**pfkmb – ATP-dependent 6-phosphofructokinase in Danio rerio**

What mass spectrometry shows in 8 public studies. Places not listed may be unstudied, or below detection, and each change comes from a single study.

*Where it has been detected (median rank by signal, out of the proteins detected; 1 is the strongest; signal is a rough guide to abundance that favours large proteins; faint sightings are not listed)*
• ventricle; rank 170 of 5000 (1 study)
• atrium; rank 230 of 5300 (1 study)
• heart atrium; rank 110 of 830 (1 study)
• heart; rank 200 of 1200 (1 study)
• heart ventricle; rank 180 of 440 (1 study)
• larval trunk; rank 1500 of 5700 (1 study)
• embryo; rank 3000 of 7700 (1 study)
• larva; rank 3100 of 6000 (1 study)

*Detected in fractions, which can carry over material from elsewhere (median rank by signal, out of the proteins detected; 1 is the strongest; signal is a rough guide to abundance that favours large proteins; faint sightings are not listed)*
• skeletal muscle, mitochondria; rank 170 of 1100 (1 study)

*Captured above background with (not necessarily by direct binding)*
• half-decellularized vs native whole ventricles [ventricles of adult zebrafish hearts]: 1.5x (n=3)